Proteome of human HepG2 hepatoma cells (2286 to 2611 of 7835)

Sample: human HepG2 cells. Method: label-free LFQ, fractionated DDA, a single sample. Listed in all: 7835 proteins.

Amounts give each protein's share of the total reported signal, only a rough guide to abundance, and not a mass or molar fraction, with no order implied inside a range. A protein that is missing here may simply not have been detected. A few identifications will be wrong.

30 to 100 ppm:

| symbol | protein id |
| --- | --- |
| AAAS | Q9NRG9 |
| ABCB10 | Q9NRK6 |
| ABCF3 | Q9NUQ8 |
| ACOT9 | Q9Y305 |
| ACP2 | P11117 |
| ADISSP | Q9GZN8 |
| ADPGK | Q9BRR6 |
| AFG2A | Q8NB90 |
| AGO2 | Q9UKV8 |
| AHCYL1 | O43865 |
| AKAP8 | O43823 |
| ANKHD1 | Q8IWZ3 |
| ANP32E | Q9BTT0 |
| AP3M1 | Q9Y2T2 |
| AP3S1 | Q92572 |
| APLP2 | Q06481 |
| ARAP1 | Q96P48 |
| ARFGAP2 | Q8N6H7 |
| ARFGAP3 | Q9NP61 |
| ARL1 | P40616 |
| ASH2L | Q9UBL3 |
| ATAD3B | Q5T9A4 |
| ATE1 | F5GXE4 |
| ATP6V1H | Q9UI12 |
| AUH | Q13825 |
| B3KM58 | B3KM58 |
| B3KPX5 | B3KPX5 |
| B4DN80 | B4DN80 |
| BAG3 | O95817 |
| BCL2L1 | Q07817 |
| BOD1L1 | Q8NFC6 |
| BPTF | E9PE19 |
| BRCC3 | P46736 |
| BRK1 | Q8WUW1 |
| C11orf68 | Q9H3H3 |
| C8orf82 | Q6P1X6 |
| CAMSAP3 | Q9P1Y5 |
| CARS2 | Q9HA77 |
| CCN2 | P29279 |
| CDC42BPA | Q5VT25 |
| CDC73 | Q6P1J9 |
| CDK5 | Q00535 |
| CDKN2AIP | Q9NXV6 |
| CERS2 | Q96G23 |
| CHD2 | O14647 |
| CHMP4A | Q9BY43 |
| CIAO1 | O76071 |
| CIAO2B | Q9Y3D0 |
| CLNS1A | P54105 |
| CLPTM1 | O96005 |
| CMTR1 | Q8N1G2 |
| COA7 | Q96BR5 |
| COG4 | Q9H9E3 |
| COG5 | Q9UP83 |
| COPG2 | Q9UBF2 |
| COPS6 | Q7L5N1 |
| COPS8 | Q99627 |
| COQ9 | O75208 |
| CORO7 | P57737 |
| CRIP1 | P50238 |
| CRNKL1 | Q9BZJ0 |
| CROCC | Q5TZA2 |
| CRTAP | O75718 |
| CSTF2 | P33240 |
| CSTF2T | Q9H0L4 |
| CTCF | P49711 |
| CTDP1 | Q9Y5B0 |
| CTPS2 | Q9NRF8 |
| CYP20A1 | Q6UW02 |
| DAG1 | Q14118 |
| DCAF1 | Q9Y4B6 |
| DCUN1D5 | Q9BTE7 |
| DDX10 | Q13206 |
| DDX52 | Q9Y2R4 |
| DERA | Q9Y315 |
| DHODH | Q02127 |
| DHRS1 | Q96LJ7 |
| DHRS4/DHRS4L2 | Q9BTZ2 |
| DHX16 | O60231 |
| DHX36 | Q9H2U1 |
| DHX37 | Q8IY37 |
| DHX8 | Q14562 |
| DICER1 | Q9UPY3 |
| DIS3L2 | Q8IYB7 |
| DNAJC10 | Q8IXB1 |
| DNAJC13 | O75165 |
| DNM3 | Q9UQ16 |
| DPY30 | Q9C005 |
| EDC3 | Q96F86 |
| EEFSEC | P57772 |
| EHD4 | Q9H223 |
| EIF2B1 | Q14232 |
| EIF2B3 | Q9NR50 |
| EIF2B5 | Q13144 |
| EMC2 | Q15006 |
| EMC8 | O43402 |
| ENAH | Q8N8S7 |
| ENTPD5 | O75356 |
| EPDR1 | Q9UM22 |
| EPHA2 | P29317 |
| EPS8 | Q12929 |
| ERAL1 | O75616 |
| ERC1 | Q8IUD2 |
| EXOSC6 | Q5RKV6 |
| F11R | Q9Y624 |
| FAM114A1 | Q8IWE2 |
| FAM98A | Q8NCA5 |
| FECH | P22830 |
| FGL1 | Q08830 |
| FIP1L1 | Q6UN15 |
| FN3KRP | Q9HA64 |
| FOXRED1 | Q96CU9 |
| FUCA2 | Q9BTY2 |
| GAS2 | O43903 |
| GEMIN2 | O14893 |
| GFUS | Q13630 |
| GMFB | P60983 |
| GMPPB | Q9Y5P6 |
| GMPR2 | Q9P2T1 |
| GNA13 | Q14344 |
| GNB2L1 | D6RF23 |
| GOLGA3 | Q08378 |
| GOLPH3 | Q9H4A6 |
| GTF3C2 | Q8WUA4 |
| GTPBP10 | A4D1E9 |
| GYG1 | P46976 |
| HAX1 | O00165 |
| HDHD3 | Q9BSH5 |
| HIP1R | O75146 |
| HNRNPH2 | P55795 |
| IDH3G | P51553 |
| IGBP1 | P78318 |
| IMPA1 | P29218 |
| ISG15 | P05161 |
| JMJD6 | Q6NYC1 |
| KDELR1 | P24390 |
| KIF13B | Q9NQT8 |
| KIF2A | O00139 |
| KIF4A | O95239 |
| KLC2 | Q9H0B6 |
| KYAT3 | Q6YP21 |
| LACTB2 | Q53H82 |
| LEO1 | Q8WVC0 |
| LIN28B | Q6ZN17 |
| LLPH | Q9BRT6 |
| LMAN2L | Q9H0V9 |
| LNPEP | Q9UIQ6 |
| LSM3 | P62310 |
| LUC7L | Q9NQ29 |
| MAD1L1 | Q9Y6D9 |
| MAGT1 | Q9H0U3 |
| MAP1S | Q66K74 |
| MAPK1IP1L | Q8NDC0 |
| MBNL1 | Q9NR56 |
| MCCC1 | Q96RQ3 |
| MCMBP | Q9BTE3 |
| MCU | Q8NE86 |
| METTL1 | Q9UBP6 |
| MFAP1 | P55081 |
| MIPEP | Q99797 |
| MMAB | Q96EY8 |
| MOB1A | Q9H8S9 |
| MRPL1 | Q9BYD6 |
| MRPL23 | Q16540 |
| MRPL27 | Q9P0M9 |
| MRPL43 | Q8N983 |
| MRPL48 | Q96GC5 |
| MRPL9 | Q9BYD2 |
| MRPS10 | P82664 |
| MRPS17 | Q9Y2R5 |
| MRPS18A | Q9NVS2 |
| MRPS26 | Q9BYN8 |
| MRPS30 | Q9NP92 |
| MT-CO1 | P00395 |
| MT-CYB | P00156 |
| MYCBP | Q99417 |
| NBAS | A2RRP1 |
| NDUFB3 | O43676 |
| NDUFB5 | O43674 |
| NDUFB8 | O95169 |
| NDUFC2/NDUFC2-KCTD14 | O95298 |
| NECTIN2 | Q92692 |
| NELFCD | Q8IXH7 |
| NFAT5 | O94916 |
| NHLRC2 | Q8NBF2 |
| NLE1 | Q9NVX2 |
| NOL7 | Q9UMY1 |
| NOL9 | Q5SY16 |
| NOSIP | Q9Y314 |
| NPC1 | O15118 |
| NPC2 | P61916 |
| NSUN4 | Q96CB9 |
| NTPCR | Q9BSD7 |
| NUBP1 | P53384 |
| NUDCD2 | Q8WVJ2 |
| NUDT9 | Q9BW91 |
| NUFIP2 | Q7Z417 |
| NUP37 | Q8NFH4 |
| NUP58 | Q9BVL2 |
| OAS3 | Q9Y6K5 |
| PAF1 | Q8N7H5 |
| PAFAH1B2 | P68402 |
| PBRM1 | Q86U86 |
| PDLIM7 | Q9NR12 |
| PFKM | P08237 |
| PHIP | Q8WWQ0 |
| PHPT1 | Q9NRX4 |
| PI4K2A | Q9BTU6 |
| PIGS | Q96S52 |
| PIN1 | Q13526 |
| PIR | O00625 |
| PKP4 | Q99569 |
| PLD1 | Q13393 |
| PLS1 | Q14651 |
| PNPLA2 | Q96AD5 |
| POLR3A | O14802 |
| PPCS | Q9HAB8 |
| PPM1A | P35813 |
| PPM1H | Q9ULR3 |
| PPP4C | P60510 |
| PPP4R2 | Q9NY27 |
| PQBP1 | O60828 |
| PRKAA1 | Q13131 |
| PRKACB | P22694 |
| PRP4K | Q13523 |
| PRR14 | Q9BWN1 |
| QPCTL | Q9NXS2 |
| RAI14 | Q9P0K7 |
| RAP2B | P61225 |
| RBBP9 | O75884 |
| RBM19 | Q9Y4C8 |
| RBM26 | A0A087X0H9 |
| RBM3 | P98179 |
| RESDA1 | Q5Y190 |
| RETSAT | Q6NUM9 |
| REXO2 | H0YG54 |
| RFC3 | P40938 |
| RMDN1 | Q96DB5 |
| RNF20 | Q5VTR2 |
| RNF31 | Q96EP0 |
| RNF40 | O75150 |
| RPA3 | P35244 |
| RPAP3 | Q9H6T3 |
| RRAS2 | P62070 |
| RRP15 | Q9Y3B9 |
| RTCA | O00442 |
| RTF1 | Q92541 |
| SAFB2 | Q14151 |
| SCAF4 | O95104 |
| SCAMP2 | O15127 |
| SDAD1 | Q9NVU7 |
| SDHC | Q99643 |
| SEC23B | Q15437 |
| SEC62 | Q99442 |
| SERPINB9 | P50453 |
| SH3GLB1 | Q9Y371 |
| SHMT1 | P34896 |
| SKIC3 | Q6PGP7 |
| SKIV2L | Q96BC0 |
| SLC27A2 | O14975 |
| SLC27A4 | Q6P1M0 |
| SLC6A14 | Q9UN76 |
| SMARCE1 | Q969G3 |
| SMG1 | Q96Q15 |
| SMNDC1 | O75940 |
| SNX3 | O60493 |
| SPATA20 | Q8TB22 |
| SQLE | Q14534 |
| SRCAP | Q6ZRS2 |
| SSR3 | Q9UNL2 |
| STK39 | Q9UEW8 |
| STRBP | Q96SI9 |
| STRN | O43815 |
| STUB1 | Q9UNE7 |
| STX4 | Q12846 |
| STX5 | Q13190 |
| SUN1 | O94901 |
| SYNJ2BP | P57105 |
| TACC1 | O75410 |
| TBCE | Q15813 |
| TCAF1 | Q9Y4C2 |
| TFIP11 | Q9UBB9 |
| THOC3 | Q96J01 |
| THOC5 | Q13769 |
| THOC6 | Q86W42 |
| THYN1 | Q9P016 |
| TIA1 | P31483 |
| TIMM8B | Q9Y5J9 |
| TLN2 | Q9Y4G6 |
| TMED1 | Q13445 |
| TOMM6 | Q96B49 |
| TRA2A | Q13595 |
| TRAM1 | Q15629 |
| TRIM27 | P14373 |
| TRIP11 | Q15643 |
| TRMT112 | Q9UI30 |
| TRMT1L | Q7Z2T5 |
| TSC1 | A0A1V1FGH6 |
| TXNRD2 | Q9NNW7 |
| UBE2D3 | P61077 |
| UBE2L3 | P68036 |
| UBE3A | Q05086 |
| UBXN4 | Q92575 |
| UBXN7 | O94888 |
| UFC1 | Q9Y3C8 |
| UGT2A3 | Q6UWM9 |
| UQCC1 | Q9NVA1 |
| USP15 | Q9Y4E8 |
| UTP11 | Q9Y3A2 |
| VPS13C | Q709C8 |
| WAPL | Q7Z5K2 |
| WASHC2A | Q641Q2 |
| WDFY1 | Q8IWB7 |
| WDR33 | Q9C0J8 |
| WDR55 | Q9H6Y2 |
| WDR74 | Q6RFH5 |
| WDR82 | Q6UXN9 |
| XRCC1 | P18887 |
| YAP1 | P46937 |
| ZC3H11A | O75152 |
| ZC3H14 | Q6PJT7 |
| ZCCHC8 | Q6NZY4 |
| ZMYND8 | Q9ULU4 |
| ZNF622 | Q969S3 |
| ZPR1 | O75312 |
| ZW10 | O43264 |